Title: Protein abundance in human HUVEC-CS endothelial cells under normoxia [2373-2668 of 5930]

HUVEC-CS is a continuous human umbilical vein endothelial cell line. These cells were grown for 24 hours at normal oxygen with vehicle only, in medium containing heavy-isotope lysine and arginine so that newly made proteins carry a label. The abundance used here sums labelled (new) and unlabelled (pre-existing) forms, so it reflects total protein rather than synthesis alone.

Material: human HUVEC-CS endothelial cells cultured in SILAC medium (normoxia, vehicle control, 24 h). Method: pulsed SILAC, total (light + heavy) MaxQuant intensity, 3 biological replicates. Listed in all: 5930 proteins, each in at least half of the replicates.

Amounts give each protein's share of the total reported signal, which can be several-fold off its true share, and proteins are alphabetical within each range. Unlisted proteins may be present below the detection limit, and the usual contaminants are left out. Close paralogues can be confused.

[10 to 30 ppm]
- AAK1
- AARS2
- ABCB10
- ABCF3
- ACTR5
- ADPRS
- AGO2
- AKAP1
- ALKBH5
- ANO6
- AP1S1
- APOL2
- ARHGAP17
- ARHGEF10
- ARHGEF7
- ARMC6
- ARPP19
- ASPH
- ATP6V1E1
- ATXN2
- AXL
- BAIAP2
- BAX
- BCAT2
- BCL2L1
- BUB1
- BUB1B
- C11orf98
- C1orf122
- CAB39
- CAND2
- CCDC12
- CCDC88A
- CCS
- CD47
- CDC27
- CDCA8
- CETN2
- CIAO2B
- CKAP4
- CKS1B
- CLCC1
- CLPP
- CMAS
- CMBL
- CMIP
- CMTR1
- CNPY3
- COL18A1
- COMMD1
- CPNE2
- CRELD2
- CSNK1A1
- CTR9
- CTTNBP2NL
- CTU1
- CUL5
- CWC15
- CXorf38
- DCAF13
- DCUN1D1
- DDX10
- DDX51
- DDX52
- DHCR7
- DHRS1
- DHRS7
- DIMT1
- DNAJB6
- DNAJC21
- DPP9
- DVL1
- DYNLT1
- DYNLT3
- EIF1B
- EIF2B4
- EIF2D
- EMC8
- EPS15
- ERLIN2
- ESAM
- EXOC7
- EXOC8
- EZH2
- FADD
- FAM136A
- FAM162A
- FAS
- FKBP11
- FPGS
- FTH1
- GALK1
- GATC
- GID8
- GOLGB1
- GOLIM4
- GPATCH4
- GTF3C1
- GUK1
- HDAC2
- HELLS
- HELZ2
- HMBS
- HNF1B
- HSPA14
- HYPK
- IK
- ISY1
- ITGB3
- IVNS1ABP
- KIF14
- KIF5C
- KLF16
- KNTC1
- KRI1
- KYAT3
- KYNU
- LACTB2
- LAMTOR1
- LANCL2
- LLPH
- LNPEP
- LRATD2
- LRPAP1
- LSM1
- LSM12
- LSR
- LUC7L
- MALT1
- MAP1S
- MAPRE2
- MAVS
- MET
- METTL1
- METTL13
- MFAP1
- MGME1
- MICAL1
- MRPL14
- MRPL19
- MRPL23
- MRPL28
- MRPL3
- MRPL38
- MRPS12
- MRPS2
- MRPS28
- MRPS31
- MTRR
- MTX2
- MYO1E
- NAA25
- NCAPD3
- NCDN
- NCOR2
- NDUFA7
- NDUFB4
- NEDD4
- NEK7
- NELFB
- NELFE
- NFS1
- NFXL1
- NIPSNAP1
- NIPSNAP2
- NOL11
- NOLC1
- NOP9
- NUDT2
- NUDT9
- NUSAP1
- OGA
- OSGEP
- OTUD6B
- OTULIN
- PAF1
- PAK4
- PANK4
- PAPSS2
- PARD6B
- PARP12
- PARP4
- PC
- PDHX
- PIEZO1
- PKP3
- PLPBP
- POLA2
- POLR1E
- POLR2E
- POLR2J/POLR2J3/POLR2J2
- PPIE
- PPM1B
- PPP3CA
- PPP4R2
- PRAMEF26/PRAMEF25/PRAMEF27
- PRC1
- PRCP
- PRIM1
- PRKAG1
- PRKRA
- PRNP
- PROCR
- PRPF38A
- PRPS2
- PSME3IP1
- PSME4
- PSPH
- PTBP3
- PTGR1
- PTPN14
- PUM3
- PVR
- QRICH1
- QTRT2
- RAB22A
- RALB
- RANBP3
- RBBP9
- RBMS1
- RER1
- RIOK2
- RNF40
- ROCK2
- RPS6KA4
- RUFY1
- SACM1L
- SAMD4B
- SARS2
- SCAF11
- SCARB2
- SCCPDH
- SDHAF2
- SEC24A
- SEC63
- SGPL1
- SH3PXD2B
- SHCBP1
- SKIC2
- SKIC3
- SLC4A7
- SMARCA1
- SMG1
- SMG6
- SMPD4
- SMYD5
- SP100
- SRC
- SRP19
- SRXN1
- STOM
- STRN
- STXBP2
- STXBP3
- SUZ12
- SYNJ2
- TAB1
- TBC1D13
- TBC1D2
- TBK1
- TCAF1
- TECR
- TERF2IP
- TEX10
- TFB2M
- THBS1
- THUMPD1
- TMED4
- TMEM40
- TMX2
- TNS3
- TOE1
- TOM1
- TOMM6
- TRIP4
- TSG101
- TUBB2A
- TUBGCP2
- UBA5
- UBE2H
- UBE4B
- UGT8
- VAC14
- VIRMA
- VPS28
- WDR18
- WDR36
- WDR46
- XRCC1
- YLPM1
- YY1
- ZC3H7B
- ZFYVE16
- ZGPAT
- ZNF142
- ZNF428